# Myosin light chain 1, skeletal muscle isoform (P02604) in Gallus gallus

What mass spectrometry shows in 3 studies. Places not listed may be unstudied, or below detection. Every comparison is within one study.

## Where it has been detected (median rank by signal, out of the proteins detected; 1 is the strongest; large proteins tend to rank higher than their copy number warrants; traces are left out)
• breast muscle: rank 8 of 1300 (1 study)
• skeletal muscle: rank 270 of 1000 (1 study)

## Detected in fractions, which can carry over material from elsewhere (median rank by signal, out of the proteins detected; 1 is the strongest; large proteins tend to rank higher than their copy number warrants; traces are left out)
• pectoralis major muscle, sarcoplasmic reticulum: rank 170 of 1700 (1 study)